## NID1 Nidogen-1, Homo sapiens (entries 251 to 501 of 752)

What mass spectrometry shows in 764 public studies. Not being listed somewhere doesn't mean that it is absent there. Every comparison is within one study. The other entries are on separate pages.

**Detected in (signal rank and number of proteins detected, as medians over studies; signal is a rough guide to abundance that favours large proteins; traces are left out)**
• SNU-423 cells: #2000 of 6600 (1 study)
• premotor cortex: #1500 of 3700 (1 study)
• cultured adipocytes: #1900 of 6000 (1 study)
• Huh7 cells (Homo sapiens with SARS coronavirus): #2000 of 6500 (1 study)
• colorectal cancer organoids: #1700 of 4600 (2 studies, 53 to 3400)
• brown adipocytes: #1500 of 3100 (1 study)
• epidermis of skin equivalent: #1600 of 3700 (1 study)
• HepG2 cells: #2200 of 6700 (17 studies, middle half 1900 to 2800)
• soleus muscle: #1900 of 4700 (2 studies, 790 to 3000)
• rectal cancer: #1800 of 4000 (1 study)
• neural progenitor cells: #2300 of 6700 (2 studies, 1400 to 3200)
• substantia nigra: #2000 of 5000 (2 studies)
• gastric tumor tissue immune cells: #1100 of 1600 (1 study)
• liver: #2000 of 4800 (16 studies, middle half 1400 to 2400)
• astrocytes (Homo sapiens with Severe acute respiratory syndrome coronavirus 2): #2100 of 5600 (1 study)
• liver sinusoidal endothelial cells: #2400 of 6800 (1 study)
• induced neurons: #2600 of 8100 (2 studies, 2200 to 2900)
• hepatic progenitor cells: #1700 of 3400 (1 study)
• cancer cell lines: #2500 of 7300 (1 study)
• VL-17A cells: #2300 of 6100 (1 study)
• cerebellum: #1800 of 3700 (4 studies, 730 to 2200)
• astrocytes (Homo sapiens with Human immunodeficiency virus 1 with Severe acute respiratory syndrome coronavirus 2): #2300 of 5600 (1 study)
• middle temporal gyrus: #1700 of 3200 (1 study)
• ascending colon: #1500 of 2300 (1 study)
• Purkinje cells: #1800 of 3400 (1 study)
• sensorimotor cortex: #1800 of 3200 (1 study)
• coronary artery smooth muscle cells: #1900 of 3600 (2 studies, 1600 to 2200)
• colon goblet cells: #2600 of 6800 (1 study)
• sonicate fluid: #1700 of 2700 (1 study)
• HUVEC: #2600 of 6500 (5 studies, 1100 to 3300)
• hippocampal graft (Homo sapiens with Mus musculus): #2900 of 7600 (1 study)
• endothelial cells: #2200 of 4300 (1 study)
• HFFF2 cells: #2700 of 6700 (1 study)
• induced pluripotent stem cells: #2800 of 7200 (9 studies, middle half 1200 to 3800)
• Ishikawa cells: #2800 of 6800 (1 study)
• Huh7 cells (Homo sapiens with MERS coronavirus): #2800 of 6900 (1 study)
• RH36 cells: #2200 of 4300 (1 study)
• pancreatic ductal adenocarcinoma xenograft (Homo sapiens with Mus musculus): #1800 of 2800 (1 study)
• WM239A cells: #2900 of 7200 (1 study)
• BeWo b30 cells: #2200 of 4000 (1 study)
• diffuse intrinsic pontine glioma cells: #2200 of 3800 (1 study)
• Merkel cell carcinoma xenograft tumor (Homo sapiens with Mus musculus): #3700 of 11000 (1 study)
• frontal lobe: #2000 of 3000 (1 study)
• H441 cells: #3200 of 7600 (1 study)
• HFFF-TERT fibroblasts (Homo sapiens with Human betaherpesvirus 5): #3000 of 6200 (1 study)
• iPSC-derived myoblasts: #2900 of 5700 (1 study)
• HSMM-C3 cells: #2400 of 4100 (1 study)
• PANC-1 cells: #3300 of 7500 (4 studies, 1200 to 5700)
• jejunal mucosa: #3000 of 6400 (1 study)
• DKFZ-BT66 cells: #2900 of 5700 (1 study)
• Flp-In T-REx 293 cells: #3500 of 8300 (1 study)
• foreskin fibroblasts: #3200 of 7200 (1 study)
• bone marrow plasma cells: #2900 of 5900 (1 study)
• blood: #2200 of 3400 (1 study)
• A2780 cells: #2700 of 4900 (1 study)
• neurons: #3000 of 5800 (1 study)
• temporal cortex: #2900 of 5300 (1 study)
• MDA-MB-231 cells: #3100 of 5900 (3 studies, 2800 to 3600)
• Huh7 cells: #3500 of 7900 (6 studies, 2100 to 4600)
• mesangial cells: #3400 of 6800 (1 study)
• MRC-5 cells: #3100 of 5900 (1 study)
• double-positive cells: #3100 of 5800 (1 study)
• fibroblasts (Homo sapiens with Murine respirovirus): #3500 of 7300 (1 study)
• fibroblasts: #3500 of 7300 (3 studies, 3300 to 3600)
• KCNR cells: #3900 of 8700 (1 study)
• 293T cells (Homo sapiens with Severe acute respiratory syndrome coronavirus 2): #3700 of 7600 (1 study)
• 293T cells: #3700 of 7600 (1 study)
• fibroblasts (Homo sapiens with Human betaherpesvirus 5): #3500 of 6900 (1 study)
• A375 cells: #3100 of 5200 (4 studies, 1000 to 4400)
• sperm: #3400 of 6300 (2 studies, 1900 to 5000)
• SK-MEL-147 cells: #3900 of 8000 (1 study)
• luminal progenitor cells: #3400 of 5800 (1 study)
• HFF-1 cells: #3300 of 5400 (1 study)
• trophectoderm-like cells: #4200 of 8600 (1 study)
• iPSC-derived cortical neurons: #3100 of 4600 (1 study)
• HEK293T cells: #3800 of 7000 (6 studies, 220 to 6000)
• T-REx-293 cells: #4400 of 8900 (1 study)
• OV81.2 cells: #4000 of 7200 (1 study)
• HEK293 cells: #4000 of 7300 (9 studies, middle half 3800 to 4500)
• dermal fibroblasts: #3600 of 5900 (3 studies, 1400 to 4200)
• A-498 cells: #4100 of 7400 (1 study)
• D283 Med cells: #4600 of 9600 (1 study)
• RD cells: #4200 of 7700 (2 studies, 2100 to 6300)
• kidney tubular epithelial cells: #4500 of 9200 (1 study)
• CD4+CCR6+ T cells: #3400 of 5000 (1 study)
• KBM-7 cells: #4200 of 7500 (1 study)
• SH-SY5Y cells: #4400 of 8000 (4 studies, 2700 to 5300)
• hepatic stellate cells: #3900 of 6400 (1 study)
• MRC-5 cells (Homo sapiens with Simian adenovirus Y25 with Severe acute respiratory syndrome coronavirus 2): #3800 of 5900 (1 study)
• HFFF-TERT fibroblasts (Homo sapiens with human cytomegalovirus): #3800 of 5800 (1 study)
• KYSE-270 cells: #4600 of 8300 (1 study)
• PC-3 cells: #4100 of 6500 (2 studies, 2700 to 5500)
• LPS141 cells: #4100 of 6600 (1 study)
• SU.86.86 cells: #4500 of 7900 (1 study)
• HFFF2 cells (Homo sapiens with Human betaherpesvirus 5): #4200 of 6800 (1 study)
• embryoid bodies: #4400 of 7200 (1 study)
• retinal pigment epithelium: #4300 of 7100 (1 study)
• Caco-2 cells (Homo sapiens with Severe acute respiratory syndrome coronavirus 2): #4500 of 7400 (1 study)
• BT-20 cells: #4700 of 8100 (1 study)
• K029A cells: #4200 of 6300 (1 study)
• SK-MEL-2 cells: #4800 of 8000 (1 study)
• MAST109 cells: #5000 of 8700 (1 study)
• telencephalic organoids: #4100 of 5900 (1 study)
• Caco-2 cells: #4600 of 7400 (1 study)
• BLM cells: #4700 of 7700 (1 study)
• organotypic epidermis: #4400 of 6700 (1 study)
• Mast97 cells: #5200 of 8700 (1 study)
• 1321N1 cells: #5800 of 11000 (1 study)
• valve interstitial cells: #4900 of 7600 (1 study)
• HCT116 cells: #5700 of 9900 (2 studies, 4600 to 6700)
• urothelial cells (Homo sapiens with BK polyomavirus): #5000 of 7500 (1 study)
• HAP1 cells: #5200 of 8300 (2 studies, 4700 to 5700)
• TT cells: #5200 of 8100 (1 study)
• renal proximal tubular epithelial cells (Homo sapiens with BK polyomavirus): #5000 of 7500 (1 study)
• urothelial cells: #5100 of 7500 (1 study)
• IMR-90 cells: #5100 of 7500 (1 study)
• HEK293 Flp-In cells: #5400 of 8400 (1 study)
• HT-1080 cells: #5400 of 8200 (1 study)
• renal proximal tubular epithelial cells: #5200 of 7500 (1 study)
• cholangiocytes: #5200 of 7500 (1 study)
• NCI-H660 cells: #5900 of 9500 (1 study)
• LS180 cells: #6800 of 11000 (1 study)
• MDA-MB-468 cells: #6900 of 11000 (1 study)

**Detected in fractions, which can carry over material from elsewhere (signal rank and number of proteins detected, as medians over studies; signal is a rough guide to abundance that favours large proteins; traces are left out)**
• HEK293T cells, culture medium: #1 of 1600 (1 study)
• H1703 cells, culture medium: #4 of 1100 (1 study)
• NCI-H358 cells in decellularized lung scaffold, extracellular matrix extract (Homo sapiens with Rattus norvegicus): #10 of 3000 (1 study)
• HEK293 cells, culture medium: #10 of 1900 (2 studies, 7 to 14)
• glomerulus, extracellular matrix-enriched fraction: #10 of 1100 (1 study)
• cerebral cortex, microvessels: #37 of 6100 (1 study)
• LN-229 cells, culture medium: #7 of 200 (1 study)
• AC16 cells, extracellular vesicles: #24 of 2000 (1 study)
• Huh7 cells, culture medium: #22 of 1400 (1 study)
• kidney tubulointerstitium, extracellular matrix-enriched fraction: #25 of 1500 (1 study)
• SUIT-2 cells, culture medium: #29 of 1900 (1 study)
• endothelial cells, extracellular vesicles: #26 of 1100 (1 study)
• lung, insoluble fraction: #30 of 1400 (1 study)
• platelets, secretome: #37 of 1900 (1 study)
• brain microvessels, microvessels: #36 of 1600 (1 study)
• iPSC-derived cardiomyocytes, culture medium: #35 of 1500 (1 study)
• induced pluripotent stem cells, culture medium: #36 of 1600 (1 study)
• cardiac progenitor cells, extracellular vesicles: #31 of 960 (2 studies, 17 to 45)
• PANC-1 cells, extracellular vesicles: #54 of 2500 (1 study)
• breast fibroblasts, extracellular vesicles: #37 of 1100 (1 study)
• cancer-associated fibroblasts, culture medium: #54 of 2300 (2 studies, 18 to 90)
• medulloblastoma cell lines, extracellular vesicles: #17 of 180 (1 study)
• HEK293T cells, extracellular vesicles: #61 of 2300 (4 studies, 44 to 240)
• placenta, extracellular matrix: #42 of 1100 (1 study)
• endometrial stromal cells, culture medium: #32 of 620 (1 study)
• BxPC-3 cells, culture medium: #67 of 2600 (1 study)
• MRC-5 cells, extracellular vesicles: #40 of 860 (2 studies, 18 to 63)
• adipocytes, culture medium: #55 of 1600 (1 study)
• Expi293F cells, extracellular vesicles: #79 of 2900 (1 study)
• NCI-H2081 cells, culture medium: #56 of 1400 (1 study)
• LN-308 cells, culture medium: #50 of 1100 (1 study)
• lung, extracellular matrix: #28 of 320 (1 study)
• platelet releasate, secreted proteins: #21 of 170 (1 study)
• omentum, extracellular matrix: #44 of 730 (1 study)
• dental pulp stem cells, culture medium: #78 of 2300 (1 study)
• colorectal cancer organoids, culture medium: #99 of 3700 (1 study)
• ASC52telo cells, extracellular vesicles: #100 of 3700 (1 study)
• NCI-H358 tumoroids, extracellular matrix extract: #87 of 2500 (1 study)
• fibroblasts, culture medium: #55 of 970 (2 studies, 49 to 61)
• cerebellum, extracellular matrix: #36 of 390 (1 study)
• mesenchymal stem cells, culture medium: #57 of 950 (1 study)
• amniotic mesenchymal stem cells, culture medium: #58 of 970 (1 study)
• hippocampus, extracellular matrix: #42 of 500 (1 study)
• WI-26 fibroblasts, culture medium: #85 of 2000 (1 study)
• lung scaffold, decellularized extracellular matrix: #42 of 480 (1 study)
• prefrontal cortex, extracellular matrix: #36 of 350 (1 study)
• LN-18 cells, culture medium: #46 of 510 (1 study)
• amniotic fluid, depleted of abundant proteins (Homo sapiens with Human cytomegalovirus): #64 of 960 (1 study)
• dermal fibroblasts, culture medium: #82 of 1500 (2 studies, 60 to 100)
• stem cells from human exfoliated deciduous teeth, culture medium: #98 of 2100 (1 study)
• bone marrow mesenchymal stromal cells, culture medium: #94 of 1900 (1 study)
• keratinocytes, culture medium: #77 of 1200 (1 study)
• lung, extracellular vesicles: #99 of 1800 (1 study)
• U251 cells, culture medium: #33 of 200 (1 study)
• adipose-derived stem cells, culture medium: #63 of 700 (1 study)
• MHCCLM3 cells, extracellular vesicles: #96 of 1500 (1 study)
• mesenchymal stromal cells, extracellular vesicles: #120 of 2200 (1 study)
• H1650 cells, culture medium: #72 of 730 (1 study)
• keratinocytes, integrin adhesion complexes: #100 of 1500 (1 study)
• HS-5 cells, culture medium: #120 of 1900 (1 study)
• leukocyte- and platelet-rich fibrin, culture medium: #81 of 900 (1 study)
• cerebrospinal fluid, extracellular vesicles: #100 of 1300 (1 study)
• blood vessel organoids, secretome: #67 of 510 (1 study)
• brain tumor, extracellular matrix: #56 of 340 (1 study)
• adipose-derived mesenchymal stromal cells, culture medium: #94 of 870 (4 studies, 55 to 140)
• aortic valve, core matrisome extract: #88 of 740 (1 study)
• PANC-1 cells, culture medium: #130 of 1600 (3 studies, 36 to 210)
• left ventricle, extracellular matrix: #45 of 190 (1 study)
• brain microvascular endothelial cells, extracellular vesicles (Homo sapiens with Escherichia coli): #120 of 1200 (1 study)
• brain microvascular endothelial cells, extracellular vesicles: #140 of 1500 (3 studies, 120 to 540)
• H2228 cells, culture medium: #140 of 1300 (1 study)
• 3D bone model, culture medium: #180 of 2300 (1 study)
• PC-3 cells, extracellular vesicles: #100 of 670 (1 study)
• skin, soluble ECM extract: #110 of 700 (1 study)
• blood plasma, extracellular vesicles: #160 of 1500 (5 studies, 35 to 330)
• spinal cord, insoluble fraction: #110 of 690 (1 study)
• iPSC-derived motor neurons, synaptosomes: #250 of 3300 (1 study)
• osteochondral explant culture medium, culture medium: #94 of 450 (1 study)
• pancreatic stellate cells, culture medium: #210 of 2100 (1 study)
• SW480 cells, culture medium: #280 of 3700 (2 studies, 250 to 300)
• cerebral cortex, insoluble fraction: #160 of 1200 (1 study)
• cerebrospinal fluid, depleted of abundant proteins: #190 of 1400 (2 studies, 160 to 210)
• AsPC-1 cells, culture medium: #190 of 1300 (1 study)
• brain, extracellular matrix: #180 of 1200 (1 study)
• breast adipose tissue, extracellular vesicles: #250 of 2300 (1 study)
• HPDE cells, culture medium: #230 of 2000 (1 study)
• aorta, anion exchange late peak: #180 of 1200 (1 study)
• carotid atherosclerotic plaque, extracellular vesicles: #170 of 1100 (1 study)
• adipocytes, extracellular vesicles: #160 of 920 (1 study)
• urine, extracellular vesicles: #180 of 1100 (5 studies, 65 to 270)
• colorectal cancer cell lines, culture medium: #350 of 4100 (1 study)
• T98G cells, culture medium: #120 of 450 (1 study)
• blood plasma, depleted of abundant proteins: #220 of 1500 (8 studies, middle half 130 to 370)
• myotubes, culture medium: #290 of 2500 (1 study)
• lung cancer cell lines, culture medium: #380 of 4100 (1 study)
• bone marrow mesenchymal stem cells, culture medium: #160 of 760 (2 studies, 130 to 200)
• MCF10A cells, extracellular vesicles: #190 of 1000 (1 study)
• glomerulus, cellular fraction: #290 of 2300 (1 study)
• HCC4018 cells, culture medium: #240 of 1500 (1 study)
• vascular smooth muscle cells, extracellular vesicles: #170 of 740 (1 study)
• glioblastoma cells, culture medium: #300 of 2300 (2 studies, 250 to 350)
• hTERT-RPE1 cells, culture medium: #150 of 540 (1 study)
• pancreatic cancer cell lines, culture medium: #340 of 2900 (2 studies, 290 to 400)
• THP-1 cells, culture medium: #280 of 2000 (1 study)
• HPDE6-C7 cells, cell-derived extracellular matrix: #150 of 570 (1 study)
• lung fibroblasts, extracellular matrix: #190 of 850 (1 study)
• iPSC-derived cardiac fibroblast matrix, decellularized extracellular matrix: #490 of 5700 (1 study)
• iPSC-derived astrocytes, culture medium: #380 of 3100 (1 study)
• aorta, whole extract: #240 of 1200 (1 study)
• kidney organoids, extracellular matrix: #410 of 3500 (1 study)
• HepG2 cells, culture medium: #230 of 1100 (1 study)
• aorta, anion exchange early peak: #240 of 1200 (1 study)
• Caco-2 cells, culture medium: #330 of 2200 (1 study)
• blood serum, depleted of abundant proteins: #240 of 1100 (2 studies, 220 to 260)
• dermis, salt-extractable matrix: #180 of 640 (1 study)
• MHCC97L cells, extracellular vesicles: #280 of 1500 (1 study)
• H522 cells, culture medium: #260 of 1300 (1 study)
• angular gyrus, sarkosyl-insoluble fraction: #640 of 7500 (1 study)
• JEG-3 cells, extracellular vesicles: #310 of 1600 (1 study)
• glioma cells, extracellular vesicles: #250 of 980 (1 study)
• HEK293T cells, REEP5-positive ER membrane vesicles: #480 of 3700 (1 study)
• cerebrospinal fluid, bead-enriched fraction: #320 of 1500 (1 study)
• MDA-MB-231 cells, extracellular vesicles: #240 of 840 (1 study)
• HBEC34-KT cells, culture medium: #320 of 1400 (1 study)
• kidney organoids, cellular fraction: #560 of 4100 (1 study)
• kidney tubulointerstitium, cellular fraction: #400 of 2000 (1 study)
• blood, depleted of abundant proteins: #300 of 1100 (1 study)
• RPE-1 cells, cell-derived extracellular matrix: #320 of 1200 (1 study)